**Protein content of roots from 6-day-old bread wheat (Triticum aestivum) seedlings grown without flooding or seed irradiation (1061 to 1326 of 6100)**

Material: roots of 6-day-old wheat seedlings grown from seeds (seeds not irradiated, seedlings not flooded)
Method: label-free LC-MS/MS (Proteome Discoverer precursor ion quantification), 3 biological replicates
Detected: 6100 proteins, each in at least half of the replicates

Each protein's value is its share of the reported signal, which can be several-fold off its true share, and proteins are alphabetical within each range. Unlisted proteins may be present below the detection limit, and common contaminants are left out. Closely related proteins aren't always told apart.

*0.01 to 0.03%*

| gene or accession | protein name |
| --- | --- |
| A0A3B5Y1S1 | Uncharacterized protein |
| A0A3B5ZNS5 | IU_nuc_hydro domain-containing protein |
| A0A3B5ZW39 | Leucine zipper-EF-hand-containing transmembrane protein 1 |
| A0A3B5ZYM8 | O-methyltransferase domain-containing protein |
| A0A3B6DN32 | 3-isopropylmalate dehydrogenase |
| A0A3B6EFE3 | Uncharacterized protein |
| A0A3B6EL29 | UDP-glucuronate decarboxylase |
| A0A3B6ELC9 | TRASH domain-containing protein |
| A0A3B6FFA6 | Vesicle-fusing ATPase |
| A0A3B6FY96 | Splicing factor 3A subunit 1 |
| A0A3B6GND2 | Import inner membrane translocase subunit |
| A0A3B6GNN2 | RNA helicase |
| A0A3B6GTM3 | WD_REPEATS_REGION domain-containing protein |
| A0A3B6GZG0 | Calreticulin |
| A0A3B6H679 | 6-phosphogluconate dehydrogenase, decarboxylating |
| A0A3B6HVN6 | Non-reducing end alpha-L-arabinofuranosidase |
| A0A3B6JEU2 | Deoxyuridine 5'-triphosphate nucleotidohydrolase |
| A0A3B6KFF7 | Exocyst complex component Sec10 |
| A0A3B6LFD6 | Calcium-transporting ATPase |
| A0A3B6LGI5 | Phenylalanyl-tRNA synthetase beta subunit |
| A0A3B6LKN6 | enoyl-[acyl-carrier-protein] reductase (NADH) |
| A0A3B6LTY9 | Thioredoxin |
| A0A3B6MNJ3 | Diaminopimelate epimerase |
| A0A3B6MU46 | NEDD8-activating enzyme E1 regulatory subunit |
| A0A3B6MY79 | SEC7 domain-containing protein |
| A0A3B6NL97 | ER membrane protein complex subunit 2 |
| A0A3B6NTD5 | Subtilisin-like protease |
| A0A3B6PQG6 | VHS domain-containing protein |
| A0A3B6QJY3 | DNA helicase |
| A0A3B6RBC5 | 3-oxoacyl-[acyl-carrier-protein] synthase |
| A0A3B6RDG5 | AB hydrolase-1 domain-containing protein |
| A0A3B6RK46 | Tyrosine--tRNA ligase |
| A0A3B6TTS2 | Uncharacterized protein |
| A0A3P8MJ98 | Alpha-amylase |
| A0A481S2M6 | Actin |
| AInv | Alkaline/neutral invertase |
| amy | Amylogenin |
| ASN1 | Asparagine synthetase [glutamine-hydrolyzing] |
| CAMPLR22A2D_LOCUS1690 | Genome assembly, chromosome: II |
| CAMPLR22A2D_LOCUS1993 | Genome assembly, chromosome: II |
| CAMPLR22A2D_LOCUS2816 | Genome assembly, chromosome: II |
| CAMPLR22A2D_LOCUS4436 | Genome assembly, chromosome: II |
| CAMPLR22A2D_LOCUS5375 | S-methyl-5-thioribose kinase |
| CAMPLR22A2D_LOCUS5741 | Peroxidase |
| CAMPLR22A2D_LOCUS894 | Genome assembly, chromosome: II |
| CAMPLR22A2D_LOCUS950 | Peroxidase |
| CPK2B | Calcium-dependent protein kinase |
| cpn60 | Chaperonin 60-like protein |
| DMAS1-A | Deoxymugineic acid synthase 1-A |
| EFTS | Elongation factor Ts, mitochondrial |
| ERG3 | Elicitor responsive gene 3 |
| gstf3 | Glutathione transferase |
| Hsp90.2-A1 | Heat shock protein 90 |
| LOC100037572 | FAS1 domain-containing protein |
| LOC100037638 | Triticain beta |
| LOC100125711 | Serine/threonine-protein phosphatase |
| LOC100682425 | Cysteine synthase |
| LOC123043182 | Oxidored_FMN domain-containing protein |
| LOC123044029 | NADH dehydrogenase [ubiquinone] 1 alpha subcomplex subunit 6 |
| LOC123044582 | Usp domain-containing protein |
| LOC123045091 | Protein kinase domain-containing protein |
| LOC123045211 | J domain-containing protein |
| LOC123045583 | Signal peptidase complex subunit 2 |
| LOC123046728 | NAD(P)-bd_dom domain-containing protein |
| LOC123047323 | DJ-1/PfpI domain-containing protein |
| LOC123047631 | Dolichyl-diphosphooligosaccharide--protein glycosyltransferase subunit 1 |
| LOC123049193 | Mitogen-activated protein kinase |
| LOC123049416 | Glutathione S-transferase |
| LOC123051591 | RRM domain-containing protein |
| LOC123052112 | Ribosomal_L18e/L15P domain-containing protein |
| LOC123052249 | K Homology domain-containing protein |
| LOC123052837 | ML domain-containing protein |
| LOC123052913 | Tetratricopeptide SHNi-TPR domain-containing protein |
| LOC123054251 | Protein RETICULATA-RELATED 4, chloroplastic |
| LOC123054394 | Glucose-6-phosphate 1-epimerase |
| LOC123058541 | Pathogen-related protein |
| LOC123059106 | UBC core domain-containing protein |
| LOC123059798 | Uncharacterized protein |
| LOC123060845 | aminodeoxychorismate lyase |
| LOC123061367 | Uncharacterized protein |
| LOC123061718 | Lactamase_B domain-containing protein |
| LOC123063057 | AP-4 complex subunit epsilon |
| LOC123063553 | PRISE-like Rossmann-fold domain-containing protein |
| LOC123068385 | MFS domain-containing protein |
| LOC123068904 | Mitochondrial processing peptidase alpha subunit |
| LOC123070930 | Ubiquitinyl hydrolase 1 |
| LOC123071510 | PX domain-containing protein |
| LOC123077209 | Translocon-associated protein subunit beta |
| LOC123077743 | SGNH_hydro domain-containing protein |
| LOC123078046 | CTLH domain-containing protein |
| LOC123078078 | Transcription factor Pur-alpha 1 |
| LOC123078336 | DNA helicase |
| LOC123078683 | Malate dehydrogenase |
| LOC123078745 | Ribokinase |
| LOC123079090 | Reticulon-like protein |
| LOC123079552 | VHS domain-containing protein |
| LOC123079860 | Uricase |
| LOC123080073 | PfkB domain-containing protein |
| LOC123083517 | Cytochrome P450 |
| LOC123085126 | Nucleoporin Nup133/Nup155-like N-terminal domain-containing protein |
| LOC123085668 | SMP-30/Gluconolactonase/LRE-like region domain-containing protein |
| LOC123086014 | 14_3_3 domain-containing protein |
| LOC123086241 | ATP citrate synthase |
| LOC123086541 | Alcohol dehydrogenase ADH2D |
| LOC123087763 | ACB domain-containing protein |
| LOC123088115 | Cysteinyl-tRNA synthetase |
| LOC123088173 | 3-phosphoshikimate 1-carboxyvinyltransferase |
| LOC123088330 | WIT1/2 N-terminal helical bundle domain-containing protein |
| LOC123090705 | F1N21.17 |
| LOC123090711 | Uncharacterized protein |
| LOC123090789 | Lipoxygenase |
| LOC123091178 | ER membrane protein complex subunit 10 |
| LOC123092204 | Uncharacterized protein |
| LOC123093147 | PCI domain-containing protein |
| LOC123093657 | Methyltransferase |
| LOC123094249 | Dirigent protein |
| LOC123094559 | Dirigent protein |
| LOC123096658 | Protein transport protein Sec61 subunit beta |
| LOC123096815 | ATP citrate synthase |
| LOC123097498 | 40S ribosomal protein S21 |
| LOC123097591 | Ricin B-type lectin domain-containing protein |
| LOC123097653 | Adenylosuccinate lyase |
| LOC123098019 | Beta-galactosidase |
| LOC123098376 | 40S ribosomal protein S3a |
| LOC123098711 | Uncharacterized protein |
| LOC123099044 | Post-GPI attachment to proteins factor 3 |
| LOC123099062 | fructan beta-(2,1)-fructosidase |
| LOC123101313 | Uncharacterized protein |
| LOC123102061 | CN hydrolase domain-containing protein |
| LOC123102163 | SEC1 family transport protein SLY1 |
| LOC123102628 | Tryptophanyl-tRNA synthetase |
| LOC123103092 | Cytochrome b5 heme-binding domain-containing protein |
| LOC123103213 | Omp85 domain-containing protein |
| LOC123103441 | Aspartokinase |
| LOC123104205 | Proton pump-interactor 1 |
| LOC123104313 | NTF2 domain-containing protein |
| LOC123104376 | ANK_REP_REGION domain-containing protein |
| LOC123104585 | Cysteine proteinase |
| LOC123104614 | DHQ_synthase domain-containing protein |
| LOC123104974 | Mitochondrial ATP synthase 6 kDa subunit |
| LOC123104983 | Histone H2A |
| LOC123105146 | hydroperoxide dehydratase |
| LOC123105436 | 40S ribosomal protein S15 |
| LOC123105794 | NADH dehydrogenase [ubiquinone] 1 beta subcomplex subunit 7 |
| LOC123106202 | AP-2 complex subunit alpha |
| LOC123106820 | Stress-response A/B barrel domain-containing protein |
| LOC123110922 | Ubiquitinyl hydrolase 1 |
| LOC123111055 | Transmembrane 9 superfamily member |
| LOC123111926 | Ubiquitin receptor RAD23 |
| LOC123112241 | Abhydrolase_3 domain-containing protein |
| LOC123113241 | Usp domain-containing protein |
| LOC123113285 | GOLD domain-containing protein |
| LOC123113607 | aldehyde oxidase |
| LOC123114113 | AIR synthase |
| LOC123115065 | Heat shock 70 kDa protein 14 |
| LOC123115313 | Proteasome subunit beta |
| LOC123119132 | RRM domain-containing protein |
| LOC123119504 | K Homology domain-containing protein |
| LOC123121360 | Uncharacterized protein |
| LOC123122389 | Uncharacterized protein |
| LOC123122440 | Chloroplast inner envelope protein |
| LOC123123607 | Tr-type G domain-containing protein |
| LOC123123853 | U2A'/phosphoprotein 32 family A C-terminal domain-containing protein |
| LOC123124601 | Methionine aminopeptidase |
| LOC123127688 | ATP-dependent Clp protease proteolytic subunit |
| LOC123128014 | Mitochondrial import inner membrane translocase subunit |
| LOC123128247 | Uncharacterized protein |
| LOC123129124 | ABC transporter domain-containing protein |
| LOC123131576 | RuBisCO large subunit-binding protein subunit beta, chloroplastic |
| LOC123135356 | TPR_REGION domain-containing protein |
| LOC123136357 | 3-hydroxyacyl-CoA dehydrogenase |
| LOC123136958 | DNA helicase |
| LOC123138250 | 5-oxoprolinase |
| LOC123138297 | M16C_associated domain-containing protein |
| LOC123139901 | Serine/threonine-protein phosphatase |
| LOC123140200 | Folate gamma-glutamyl hydrolase |
| LOC123140750 | ABC transporter domain-containing protein |
| LOC123140856 | Mitochondrial-processing peptidase subunit alpha |
| LOC123143075 | MalT-like TPR region domain-containing protein |
| LOC123143135 | J domain-containing protein |
| LOC123143657 | Calnexin |
| LOC123143769 | TOG domain-containing protein |
| LOC123143951 | 30S ribosomal protein S11, chloroplastic |
| LOC123143956 | Peroxidase |
| LOC123144184 | DNA damage-inducible protein 1 |
| LOC123145304 | 60S ribosomal protein L31 |
| LOC123145758 | Subtilisin-like protease |
| LOC123147283 | PHB domain-containing protein |
| LOC123148347 | PALP domain-containing protein |
| LOC123148660 | Mitogen-activated protein kinase |
| LOC123148765 | Dolichyl-diphosphooligosaccharide--protein glycosyltransferase subunit 3 |
| LOC123149858 | Delta(24)-sterol reductase |
| LOC123150603 | DUF953 domain-containing protein |
| LOC123151026 | Esterase |
| LOC123151522 | Cytochrome P450 |
| LOC123151692 | Abhydrolase_3 domain-containing protein |
| LOC123151909 | GOLD domain-containing protein |
| LOC123152095 | PABS domain-containing protein |
| LOC123152926 | IU_nuc_hydro domain-containing protein |
| LOC123154284 | Aha1_N domain-containing protein |
| LOC123154306 | Uncharacterized protein |
| LOC123154338 | O-methyltransferase domain-containing protein |
| LOC123156133 | 3-hydroxyisobutyryl-CoA hydrolase |
| LOC123156423 | Pyruvate dehydrogenase E1 component subunit beta |
| LOC123156729 | Ubiquitin receptor RAD23 |
| LOC123157211 | 20 kDa chaperonin, chloroplastic |
| LOC123164340 | Glutamate-1-semialdehyde 2,1-aminomutase |
| LOC123165402 | Peroxidase |
| LOC123165465 | 60S ribosomal protein L34 |
| LOC123166052 | GDP-L-fucose synthase |
| LOC123167064 | Peroxidase |
| LOC123168447 | Protein arginine N-methyltransferase PRMT10 |
| LOC123168802 | Peroxidase |
| LOC123180429 | PPR_long domain-containing protein |
| LOC123180536 | REF/SRPP-like protein |
| LOC123180866 | Endo/exonuclease/phosphatase domain-containing protein |
| LOC123181307 | Actin |
| LOC123181887 | Glycosyltransferase STELLO1 |
| LOC123182093 | BOWMAN_BIRK domain-containing protein |
| LOC123182623 | Proline iminopeptidase |
| LOC123182686 | Mitochondrial-processing peptidase subunit alpha |
| LOC123182833 | Ribosomal_L28e domain-containing protein |
| LOC123182856 | MHD domain-containing protein |
| LOC123182872 | VIP1 protein |
| LOC123182911 | Threonine synthase |
| LOC123183434 | Argonaute 4 |
| LOC123184616 | Serine/threonine-protein kinase BSK1-like TPR repeats domain-containing protein |
| LOC123185350 | Phytocyanin domain-containing protein |
| LOC123186940 | Pyruvate dehydrogenase E1 component subunit alpha |
| LOC123186999 | Oxidored_FMN domain-containing protein |
| LOC123187065 | Stress-response A/B barrel domain-containing protein |
| LOC123187584 | Nop domain-containing protein |
| LOC123187849 | GOLD domain-containing protein |
| LOC123189291 | Transmembrane CLPTM1 family protein |
| LOC123189807 | Fn3_like domain-containing protein |
| LOC123190203 | Coatomer subunit epsilon |
| LOC123190480 | (S)-2-hydroxy-acid oxidase |
| LOC123190959 | Calreticulin |
| LOC123191382 | Methenyltetrahydrofolate cyclohydrolase |
| LOC543068 | Thioredoxin |
| LOC543241 | Calmodulin |
| LOC543269 | eIF2B_5 domain-containing protein |
| LOC780676 | Glutamine synthetase |
| Lpx | Lipoxygenase |
| ND1 | NADH-ubiquinone oxidoreductase chain 1 |
| OMT2 | Tricetin 3',4',5'-O-trimethyltransferase |
| PER1 | 1-Cys peroxiredoxin PER1 |
| pra3 | Peroxidase |
| Rab7 | Ras-like protein |
| TaBWHb-1 | Hemoglobin 1 |
| TaGTa | Glycosyltransferase |
| TaGTd | Glycosyltransferase |
| TAR3.1-3D | Tryptophan aminotransferase related 2 |
| TH254 | Histone H2A.4 |
| TRAES_3BF011300020CFD_c1 | BHLH domain-containing protein |
| TRAES_3BF013300030CFD_c1 | Phosphoglycerate mutase (2,3-diphosphoglycerate-independent) |
| TRAES_3BF047500040CFD_c1 | S-formylglutathione hydrolase |
| TRAES_3BF058200010CFD_c1 | Ribosomal_S7 domain-containing protein |
| TRAES_3BF171700070CFD_c1 | Peroxidase |
| TRAES_3BF184200020CFD_c1 | Glutamyl-tRNA synthetase |
| VP5-B | H(+)-exporting diphosphatase |
| wali3 | Wali3 protein |
| wali5 | Wali5 protein |
| WCSP3 | Cold shock domain protein 3 |
| Xip-R1 | Xylanase inhibitor |
| YMF19 | Putative ATP synthase protein YMF19 |